## Homo sapiens ARNT2 Aryl hydrocarbon receptor nuclear translocator 2 [Q9HBZ2]

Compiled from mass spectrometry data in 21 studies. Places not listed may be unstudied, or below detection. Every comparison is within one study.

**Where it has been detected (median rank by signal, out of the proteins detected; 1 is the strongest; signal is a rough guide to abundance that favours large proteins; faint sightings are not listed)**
* hCMEC/D3 cells — rank 1400 of 3200 (1 study)
* dentate gyrus — rank 2500 of 4900 (1 study)
* white matter — rank 3400 of 6900 (1 study)
* WM239A cells — rank 4000 of 7200 (1 study)
* iPSC-derived neural cells — rank 4400 of 8300 (1 study)
* iPSC-derived astrocytes (Homo sapiens with JC polyomavirus) — rank 4700 of 7600 (1 study)
* melanoma cells — rank 4900 of 7400 (1 study)
* prefrontal cortex — rank 5400 of 8500 (1 study)
* iPSC-derived dopaminergic neurons — rank 5600 of 8800 (1 study)
* iPSC-derived neuronal cells — rank 5300 of 7600 (1 study)
* SK-MEL-28 cells — rank 7100 of 11000 (1 study)

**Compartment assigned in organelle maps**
* nucleus — NCI-H727 cells

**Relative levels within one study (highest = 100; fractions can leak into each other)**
* CAL-51 cells 100, HCC1143 cells 67, HCC1419 cells 56, HCC38 cells 56, down to SUM149PT cells 41
* MOLT-14 cells 100, RCH-ACV cells 97, P30-OHKUBO cells 94, 697 cells 69, down to PEER cells 28

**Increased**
* embryoid bodies differentiated from human H9 embryonic stem cells vs human H9 embryonic stem cells | embryoid body differentiation vs undifferentiated stem cells | 1.9-fold (n=3)
* human hiPSC-derived Ngn2-induced neurons vs human hiPSCs | Ngn2-induced neurons (18 days) vs hiPSCs | 17-fold (n=2)
* human iPSC-derived cells carrying doxycycline-inducible NGN2, cultured feeder-free | day 14 of neuronal induction vs undifferentiated iPSCs | quantified only in Day 14 neurons (n=3)
* human MCF7 breast cancer cells | long-term estrogen deprivation vs parental regular medium | 4.8-fold (n=3)

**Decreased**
* human ReNcell neural stem cells differentiated into neurons | day 8 vs day 0 of neuronal induction, 3D culture | 1.4-fold (n=2)
* human SH-SY5Y neuroblastoma cells | differentiation for 10 days vs undifferentiated, wild type | 1.7-fold (n=3)

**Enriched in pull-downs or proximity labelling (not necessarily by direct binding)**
* biotinylated DNA pull-downs from nuclear extracts of human glioblastoma stem cells | IQGAP3 promoter region 1 DNA pull-down vs control pull-down | 11-fold (n=2)
* biotinylated DNA pull-downs from nuclear extracts of human glioblastoma stem cells | IQGAP3 promoter region 2 DNA pull-down vs control pull-down | 13-fold (n=2)